BP0178, Lipoprotein, Bordetella pertussis [Q7W0F9]

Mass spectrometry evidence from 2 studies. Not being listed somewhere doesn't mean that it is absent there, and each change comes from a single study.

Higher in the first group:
hfq deletion vs wild type, both in iron-replete medium — Bordetella pertussis Tohama I cultured in Steiner-Scholte medium — 3.5× (n=4)
iron-depleted vs iron-replete medium, wild type — Bordetella pertussis Tohama I cultured in Steiner-Scholte medium — 2.1× (n=4)

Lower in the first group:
hfq deletion vs wild type, both in iron-depleted medium — Bordetella pertussis Tohama I cultured in Steiner-Scholte medium — 6.9× (n=4)
iron-depleted vs iron-replete medium, hfq mutant — Bordetella pertussis Tohama I cultured in Steiner-Scholte medium — 11× (n=4)
50 mM MgSO4 modulating conditions vs non-modulating conditions, in wild type — Bordetella pertussis Tohama I cells grown in Stainer-Scholte medium — 2.6× (n=5)